**SPCC2H8.02 (Probable metabolite transporter C2H8.02) in Schizosaccharomyces pombe [Q9Y7Q9]**

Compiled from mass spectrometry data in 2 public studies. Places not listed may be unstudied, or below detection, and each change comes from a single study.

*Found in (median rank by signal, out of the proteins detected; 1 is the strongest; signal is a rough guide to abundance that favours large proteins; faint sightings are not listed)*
- cultured cells; rank 1900 of 3600 (1 study)

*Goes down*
- phosphate-free medium for 4 h vs before starvation — Schizosaccharomyces pombe whole-cell lysates — 2.3x
- phosphate-free medium for 8 h vs before starvation — Schizosaccharomyces pombe whole-cell lysates — 7.8x
- phosphate-free medium for 12 h vs before starvation — Schizosaccharomyces pombe whole-cell lysates — 13x
- phosphate-free medium for 24 h vs before starvation — Schizosaccharomyces pombe whole-cell lysates — 21x